# Ras-related protein Ral-B (Ralb) in Rattus norvegicus [P36860]

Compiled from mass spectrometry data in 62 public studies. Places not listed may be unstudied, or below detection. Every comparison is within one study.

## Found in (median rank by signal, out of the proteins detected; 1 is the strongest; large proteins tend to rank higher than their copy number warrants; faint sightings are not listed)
- trigeminal ganglion	rank 430 of 4800 (1 study)
- blood	rank 260 of 1400 (1 study)
- urine	rank 360 of 1900 (1 study)
- biotube graft	rank 370 of 1600 (1 study)
- INS-1E cells	rank 1100 of 10000 (1 study)
- bone marrow mesenchymal stromal cells	rank 960 of 7300 (1 study)
- glomerulus	rank 930 of 6200 (1 study)
- atrial cardiomyocytes	rank 790 of 4400 (1 study)
- lung	rank 950 of 5100 (3 studies, 490 to 1400)
- NR8383 cells	rank 1100 of 6000 (1 study)
- kidney tubules	rank 1100 of 5900 (1 study)
- INS-1 cells	rank 1200 of 5000 (1 study)
- cardiomyocyte-neuron co-culture	rank 910 of 2500 (1 study)
- heart left ventricle	rank 1100 of 3400 (3 studies, 1100 to 1900)
- kidney	rank 1200 of 4000 (6 studies, 680 to 1500)
- nucleus accumbens	rank 1500 of 5900 (2 studies, 1400 to 1500)
- heart	rank 1300 of 4200 (5 studies, 980 to 2800)
- cerebral cortex	rank 1300 of 3900 (1 study)
- prostate	rank 1300 of 3900 (1 study)
- Sertoli cells	rank 1400 of 4400 (1 study)
- oligodendrocyte precursor cells	rank 1400 of 3400 (1 study)
- testis	rank 1300 of 3000 (4 studies, 940 to 1500)
- PC12 cells	rank 1500 of 3600 (1 study)
- cultured neuronal cells	rank 2000 of 6300 (1 study)
- brain	rank 1500 of 3400 (4 studies, 1100 to 2000)
- R28 cells	rank 1800 of 4200 (1 study)
- cochlea	rank 1200 of 2000 (1 study)
- spleen	rank 1400 of 2600 (1 study)
- hippocampus	rank 2000 of 4800 (7 studies, 670 to 3700)
- primitive heart tube	rank 2400 of 7100 (1 study)
- RCS cells	rank 1700 of 3400 (1 study)
- spermatocytes	rank 2000 of 4300 (1 study)
- thymus	rank 2000 of 3800 (1 study)
- neocortex	rank 1900 of 3300 (1 study)
- spinal cord	rank 2500 of 5500 (4 studies, 900 to 4900)
- cardiomyocytes	rank 2400 of 4700 (2 studies, 1000 to 3800)
- spermatids	rank 2300 of 4200 (1 study)
- neurointermediate lobe of pituitary	rank 3100 of 7400 (2 studies, 2800 to 3300)
- right atrium	rank 2700 of 5700 (1 study)
- liver	rank 2400 of 3900 (6 studies, 2200 to 3400)
- right ventricle	rank 2900 of 5300 (1 study)
- submandibular gland	rank 2700 of 4700 (1 study)
- skeletal muscle	rank 2400 of 3400 (1 study)
- medial prefrontal cortex	rank 2700 of 4500 (1 study)
- left ventricle	rank 3000 of 5400 (1 study)
- heart primordium	rank 3600 of 7200 (1 study)
- frontal cortex	rank 3000 of 4800 (1 study)
- left atrium	rank 3300 of 5600 (1 study)
- medial amygdala	rank 3100 of 4500 (1 study)

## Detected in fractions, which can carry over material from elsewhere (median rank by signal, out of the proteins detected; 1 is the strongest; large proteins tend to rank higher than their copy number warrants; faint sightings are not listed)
- INS-1E cells, membranes	rank 780 of 9300 (1 study)
- INS-1E cells, nucleus	rank 1400 of 9300 (1 study)
- L6 myoblasts, membranes	rank 1300 of 6200 (1 study)

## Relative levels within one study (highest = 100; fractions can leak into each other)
- lung 100, kidney 81, brain 66, testis 65, down to skeletal muscle 14
- testis 100, kidney 100, lung 97, skeletal muscle 40
- fractions of INS-1E cells: membranes 100, nucleus 67, whole 65, cytoplasm 5

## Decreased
- membrane-enriched fraction of rat L6 myoblast cell line differentiated into myotubes; 1 day of differentiation vs undifferentiated myoblasts: 1.3-fold (n=3)
- membrane-enriched fraction of rat L6 myoblast cell line differentiated into myotubes; 3 days of differentiation vs undifferentiated myoblasts: 1.3-fold (n=3)

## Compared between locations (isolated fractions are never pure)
- Rattus norvegicus INS-1E cells; cytoplasm vs total lysate: 17-fold lower (n=3)
- Rattus norvegicus; kidney vs liver: quantified only in kidney (n=3)
- Rattus norvegicus; liver vs brain: 3.5-fold lower (n=8, technical repeats)
- Rattus norvegicus; leg muscle vs kidney: 2.3-fold lower (n=4)
- Rattus norvegicus; testis vs liver, both fresh frozen: 3.6-fold higher (n=4)